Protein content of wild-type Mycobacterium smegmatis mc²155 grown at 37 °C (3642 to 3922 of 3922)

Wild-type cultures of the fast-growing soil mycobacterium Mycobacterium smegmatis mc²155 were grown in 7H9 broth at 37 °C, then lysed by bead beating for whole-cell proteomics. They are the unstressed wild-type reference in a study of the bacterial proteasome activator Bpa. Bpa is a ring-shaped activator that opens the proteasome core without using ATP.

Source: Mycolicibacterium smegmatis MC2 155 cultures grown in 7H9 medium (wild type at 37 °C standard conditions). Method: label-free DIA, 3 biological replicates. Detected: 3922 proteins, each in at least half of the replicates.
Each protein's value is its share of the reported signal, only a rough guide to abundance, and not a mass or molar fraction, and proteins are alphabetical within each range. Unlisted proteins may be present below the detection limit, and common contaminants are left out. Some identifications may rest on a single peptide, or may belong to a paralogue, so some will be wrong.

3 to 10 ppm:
Alpha-(1->3)-arabinofuranosyltransferase (aftD); Steroid C26-monooxygenase (cyp125); Ethanolamine permease (eat); Diaminobutyrate--2-oxoglutarate transaminase (ectB); HTH-type transcriptional repressor LfrR (lfrR); Lipoprotein signal peptidase (lspA); Amino acid adenylation (MSMEG_0019); Extradiol ring-cleavage dioxygenase, class III enzyme, subunit B (MSMEG_0043); ESX-1 secretion-associated protein (MSMEG_0056); Probable conserved mce associated membrane protein (MSMEG_0140).
Oxalyl-CoA decarboxylase (MSMEG_0157); IS1096, tnpA protein (MSMEG_0202); MmpL4 protein (MSMEG_0225); Integral membrane protein (MSMEG_0249); Propanediol utilization protein PduA (MSMEG_0272); GntR-family protein transcriptional regulator (MSMEG_0286); Arylamine N-acetyltransferase (MSMEG_0306); Dihydrofolate reductase (MSMEG_0308); Glycosyltransferase (MSMEG_0311); Two-component system response regulator (MSMEG_0459).
DeoR-family protein transcriptional regulator (MSMEG_0503); Oxidoreductase, GMC family protein (MSMEG_0526); Transcriptional regulator, TetR family protein (MSMEG_0606); Conserved hypothetical proline rich protein (MSMEG_0699); Phosphotransferase enzyme family protein (MSMEG_0780); Bacterial membrane flanked domain family protein (MSMEG_0864); Transcriptional regulator (MSMEG_0878); Uncharacterized protein (MSMEG_0892); Uncharacterized protein (MSMEG_0963); Glycosyl transferase, family protein 2 (MSMEG_0995).
Uncharacterized protein (MSMEG_1024); Regulatory protein, ArsR (MSMEG_1125); Uncharacterized protein (MSMEG_1126); Integral membrane protein (MSMEG_1199); Serine/threonine-protein kinase PknD (MSMEG_1200); Cytochrome P450 monooxygenase (MSMEG_1213); DUF2786 domain-containing protein (MSMEG_1225); Hypothetical cytosolic protein (MSMEG_1280); Xanthine/uracil permeases family protein (MSMEG_1293); SseB protein N-terminal domain-containing protein (MSMEG_1314).
Mannose-6-phosphate isomerase (MSMEG_1371); DeoR-family protein transcriptional regulator (MSMEG_1377); PaaX domain-containing protein, C-domain protein (MSMEG_1389); Amidinotransferase (MSMEG_1414); Major facilitator superfamily protein (MSMEG_1477); Acyl-CoA dehydrogenase family protein member 8 (MSMEG_1497); Carboxylesterase (MSMEG_1570); Universal stress protein family protein (MSMEG_1624); Uncharacterized protein (MSMEG_1632); FAD dependent oxidoreductase (MSMEG_1649).
Ribonuclease, putative (MSMEG_1658); Pyridoxamine 5'-phosphate oxidase family protein (MSMEG_1668); Pentachlorophenol 4-monooxygenase (MSMEG_1699); NADPH-dependent FMN reductase-like domain-containing protein (MSMEG_1768); Uncharacterized protein (MSMEG_1779); RsbW protein (MSMEG_1787); Uncharacterized protein (MSMEG_1861); ESAT-6-like protein (MSMEG_1871); DNA-binding HTH domain containing protein, putative (MSMEG_1901); Lipoprotein (MSMEG_1962).
SnoaL-like domain-containing protein (MSMEG_1966); Haloacetate dehalogenase H-1 (MSMEG_1984); N-acyl-D-glutamate amidohydrolase (MSMEG_1997); Probable enoyl-CoA hydratase (MSMEG_2047); Transporter, small conductance mechanosensitive ion channel (MscS) family protein (MSMEG_2087); DUF2993 domain-containing protein (MSMEG_2110); Uncharacterized protein (MSMEG_2159); Transcriptional regulator, TetR family protein (MSMEG_2193); Putative transcriptional regulator (MSMEG_2260); Conserved integral membrane protein (MSMEG_2411).
Acetyltransferase (MSMEG_2581); SAM-dependent methyltransferase (MSMEG_2632); Proline imino-peptidase (MSMEG_2681); Regulatory protein (MSMEG_2971); Carbohydrate kinase, fggy (MSMEG_3113); ABC transporter efflux protein, DrrB family protein (MSMEG_3118); Probable alpha-(1->6)-mannopyranosyltransferase MSMEG_3120/MSMEI_3041 (MSMEG_3120); Uncharacterized protein (MSMEG_3213); Cytochrome D ubiquinol oxidase subunit 1 (MSMEG_3233); Two-component system sensor kinase (MSMEG_3239).
ABC transporter branched chain amino acid transport permease (MSMEG_3248); Transporter (MSMEG_3267); Aldehyde dehydrogenase (NAD) family protein (MSMEG_3387); Polyketide cyclase / dehydrase and lipid transport (MSMEG_3417); Intersectin-EH binding protein Ibp1 (MSMEG_3482); Enoyl-CoA hydratase (MSMEG_3567); Integral membrane bound transporter domain-containing protein (MSMEG_3570); Ribose/xylose/arabinose/galactoside ABC-type transport systems, permease components (MSMEG_3601); Ferric cations import ATP-binding protein FbpC (MSMEG_3633); DUF881 domain-containing protein (MSMEG_3649).
ABC transporter, permease/ATP-binding protein (MSMEG_3656); Inner membrane permease YgbN (MSMEG_3789); Alkanesulfonate monooxygenase family protein (MSMEG_3850); Uncharacterized protein (MSMEG_3857); YlxP-like protein (MSMEG_3905); Deazaflavin-dependent nitroreductase family protein (MSMEG_3909); Mini-circle protein (MSMEG_3923); diacylglycerol O-acyltransferase (MSMEG_3933); L-carnitine dehydratase/bile acid-inducible protein F (MSMEG_3981); Nitroreductase (MSMEG_4040).
HTH tetR-type domain-containing protein (MSMEG_4129); Lipase (MSMEG_4148); Phosphoribosyltransferase (MSMEG_4215); ABC transporter, ATP-binding protein (MSMEG_4357); Transcriptional regulator (MSMEG_4430); MbtG protein (MSMEG_4509); Polyketide synthetase mbtd (MSMEG_4512); Polyketide synthase (MSMEG_4513); Putative cytochrome P450 126 (MSMEG_4619); Transcriptional regulator, AraC family protein (MSMEG_4655).
Protozoan/cyanobacterial globin family protein (MSMEG_4695); Dihydrolipoamide acetyltransferase component of pyruvate dehydrogenase complex (MSMEG_4710); Pyruvate dehydrogenase E1 component, alpha subunit (MSMEG_4712); Transcriptional regulator, MerR family protein (MSMEG_4765); Putative acyl-CoA dehydrogenase (MSMEG_4806); Peptidase, M24 family protein (MSMEG_4854); Luciferase-like domain-containing protein (MSMEG_4879); Adenylate cyclase, family protein 3 (MSMEG_4924); Thioesterase domain-containing protein (MSMEG_4984); Hydrolase, alpha/beta fold family protein (MSMEG_4998).
Uracil-DNA glycosylase superfamily protein (MSMEG_5031); ABC transporter ATP-binding protein (MSMEG_5102); Oxidoreductase, short chain dehydrogenase/reductase family protein (MSMEG_5204); Regulatory protein (MSMEG_5206); Mce protein (MSMEG_5208); Gp35 protein (MSMEG_5315); Glutamine ABC transporter, permease/substrate-binding protein (MSMEG_5318); Conserved integral membrane protein (MSMEG_5537); Spore protein (MSMEG_5611); Glycosyl transferase, group 1 family protein (MSMEG_5641).
Alpha/beta hydrolase fold (MSMEG_5652); DUF218 domain-containing protein (MSMEG_5741); Uncharacterized protein (MSMEG_5748); Transcriptional regulator, TetR family protein (MSMEG_5811); Uncharacterized protein (MSMEG_5855); Glycosyl transferase, group 2 family protein, putative (MSMEG_5961); Probable glutamate-1-semialdehyde 2,1-aminomutase (MSMEG_5970); Methyltransferase (MSMEG_5980); Cation ABC transporter, ATP-binding protein, putative (MSMEG_6046); Phosphoglycerate dehydrogenase (MSMEG_6115).
PHP domain protein (MSMEG_6445); Putative transcriptional regulator (MSMEG_6479); Transcriptional regulatory protein (MSMEG_6532); Maleylacetate reductase (MSMEG_6712); DNA-binding protein (MSMEG_6729); Activator of Hsp90 ATPase homologue 1/2-like C-terminal domain-containing protein (MSMEG_6760); AP endonuclease, family protein 2 (MSMEG_6790); Kinase, pfkB family protein (MSMEG_6801); MarR-family protein regulatory protein (MSMEG_6824); Putative carboxylesterase/lipase (MSMEG_6852).
Branched chain amino acid transport ATP-binding protein (MSMEG_6876); Hydrophobic amino acid ABC transporter, putative (MSMEG_6880); Transmembrane protein (MSMEG_6899); Transporter, major facilitator family protein (MSMEG_6922); Putative membrane protein insertion efficiency factor (MSMEG_6944); ABC transporter, permease protein OppC (oppC); Zinc metalloprotease Rip1 (rip1); Crossover junction endodeoxyribonuclease RuvC (ruvC).

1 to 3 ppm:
ABC transporter (A0R272); ESX-3 secretion system ATPase EccB3 (eccB3); HTH-type transcriptional regulator EthR (ethR); Cell division protein FtsW (ftsW); HTH-type transcriptional repressor KstR2 (kstR2); 1,4-dihydroxy-2-naphthoate octaprenyltransferase (menA); MmpL protein (mmpL); Integral membrane bound transporter domain-containing protein (MSMEG_0090); Transcriptional regulator, GntR family protein (MSMEG_0124); Epoxide hydrolase 1 (MSMEG_0182); 3-demethylubiquinone-9 3-methyltransferase (MSMEG_0218).
Esterase (MSMEG_0267); Acyltransferase (MSMEG_0319); Uncharacterized protein (MSMEG_0353); Putative acyltransferase (MSMEG_0390); Hsp20/alpha crystallin family protein (MSMEG_0424); Uroporphyrinogen-III synthetase (MSMEG_0432); Putrescine importer (MSMEG_0446); Alpha-galactosidase (MSMEG_0514); Probable sugar transporter sugar binding lipoprotein (MSMEG_0515); Helix-turn-helix, Fis-type (MSMEG_0579); CBS domain protein (MSMEG_0852).
DNA-binding response regulator, LuxR family protein (MSMEG_0856); 3-oxoacyl-[acyl-carrier-protein] reductase (MSMEG_1071); Gamma-glutamylisopropylamide synthetase (MSMEG_1116); DUF3298 domain-containing protein (MSMEG_1150); TROVE domain protein (MSMEG_1193); Methoxy mycolic acid synthase 1 (MSMEG_1203); ABC-type transport system ATP-binding protein I (MSMEG_1217); FAD binding domain in molybdopterin dehydrogenase protein (MSMEG_1292); Secreted protein (MSMEG_1313); Ferric siderophore reductase C-terminal domain-containing protein (MSMEG_1545); Oxidoreductase, 2-nitropropane dioxygenase family protein (MSMEG_1660).
IS3 family protein element, transposase orfA (MSMEG_1716); Putative transposition helper protein (MSMEG_1858); Helicase, UvrD/Rep family protein (MSMEG_1941); YceI like family protein (MSMEG_2065); YbdD/YjiX family protein (MSMEG_2258); Uncharacterized protein (MSMEG_2270); Fumarylacetoacetate hydrolase family protein (MSMEG_2478); Beta-glucosidase (MSMEG_2556); Amino acid transporter (MSMEG_2680); Transmembrane protein (MSMEG_2686); Glutamate transporter permease protein GluD (MSMEG_2725).
Transmembrane protein (MSMEG_2946); Fumarate hydratase class I (MSMEG_2985); Membrane protein (DUF2207) (MSMEG_3062); Putative HTH-type transcriptional regulator (MSMEG_3129); HTH cro/C1-type domain-containing protein (MSMEG_3164); Mycothiol-dependent maleylpyruvate isomerase metal-binding domain-containing protein (MSMEG_3192); ABC-type amino acid transport system, permease component (MSMEG_3236); MerR-family protein transcriptional regulator (MSMEG_3274); Uncharacterized protein (MSMEG_3344); Transcriptional regulator, TetR family protein (MSMEG_3572); Zinc-binding alcohol dehydrogenase family protein (MSMEG_3615).
Cytochrome P450 monooxygenase (MSMEG_3693); MFS-type efflux pump MSMEG_3705 (MSMEG_3705); NAD-dependent epimerase/dehydratase (MSMEG_3813); 4-hydroxyacetophenone monooxygenase (MSMEG_3832); Integral membrane protein (MSMEG_3838); DNA-binding protein (MSMEG_3976); Acetyl-coenzyme A synthetase (MSMEG_3986); 3-oxoacyl-[acyl-carrier-protein] reductase (MSMEG_4004); Feruloyl-CoA synthetase (MSMEG_4065); Acyl-CoA dehydrogenase (MSMEG_4166); Regulatory protein (MSMEG_4370).
Cobalt transport protein (MSMEG_4469); Oxidoreductase (MSMEG_4565); Phytanoyl-CoA dioxygenase (MSMEG_4649); HNH nuclease (MSMEG_4691); Transcriptional regulator, TetR family protein (MSMEG_4718); Regulatory protein (MSMEG_5019); Transcriptional regulator (MSMEG_5120); Regulatory protein, TetR (MSMEG_5177); Uncharacterized protein (MSMEG_5217); DUF302 domain-containing protein (MSMEG_5390); Probable serine/threonine-protein kinase PknB (MSMEG_5437).
Nucleoside-diphosphate-sugar epimerase (MSMEG_5799); Caax amino protease family protein (MSMEG_5821); Conserved membrane-spanning protein (MSMEG_5823); Amino acid permease-associated region (MSMEG_5848); Cytochrome P450 109 (MSMEG_5861); Haemophore haem-binding domain-containing protein (MSMEG_5936); Cadmium transporting P-type ATPase (MSMEG_6058); Alpha/beta hydrolase fold-1 (MSMEG_6151); Adenylate cyclase, family protein 3 (MSMEG_6154); Integral membrane protein (MSMEG_6221); Putative oxidoreductase (MSMEG_6264).
Transcriptional regulator (MSMEG_6421); GAF domain protein, putative (MSMEG_6492); Transcriptional regulator, TetR family protein (MSMEG_6564); Transcriptional regulator, LysR family protein (MSMEG_6674); Zinc finger CGNR domain-containing protein (MSMEG_6742); Ribose transport system permease protein RbsC (MSMEG_6803); Dehydrogenase (MSMEG_6818); Transcriptional regulator, AraC family protein (MSMEG_6839); Putative transcription regulator (MSMEG_6857); Putative membrane protein (MSMEG_6902); Penicillin-binding protein PbpB (pbpB).
L-rhamnose isomerase (rhaI); Sensor-like histidine kinase SenX3 (senX3).

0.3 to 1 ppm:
ABC transporter, ATP-binding protein (A0R271); Uncharacterized protein (MSMEG_0669); ESX-1 secretion-associated protein (MSMEG_0728); Histidine kinase (MSMEG_0993); Integral membrane protein (MSMEG_1942); Glutaredoxin domain-containing protein (MSMEG_1947); Alpha/beta hydrolase (MSMEG_2203); Glyoxylate reductase (MSMEG_2550); Penicillin-binding protein, putative (MSMEG_2584); Uncharacterized protein (MSMEG_2708); Putative transcriptional regulator (MSMEG_4331); Regulatory protein, AsnC/Lrp (MSMEG_4457); Bacterial extracellular solute-binding protein UspC (MSMEG_4468); Peptidoglycan-binding LysM (MSMEG_5526); Intersectin-EH binding protein Ibp1 (MSMEG_5889); Transcriptional regulator, LysR family protein (MSMEG_6028); Peptidase (MSMEG_6428); Methylenetetrahydrofolate reductase (MSMEG_6664); Dibenzothiophene desulfurization enzyme A (MSMEG_6734); ER-bound oxygenase mpaB/mpaB'/Rubber oxygenase catalytic domain-containing protein (MSMEG_6811).

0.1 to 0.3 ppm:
Carbon monoxide dehydrogenase subunit G (CoxG) family protein (MSMEG_0749); Putative HTH-type transcriptional regulator YnfL (MSMEG_1909).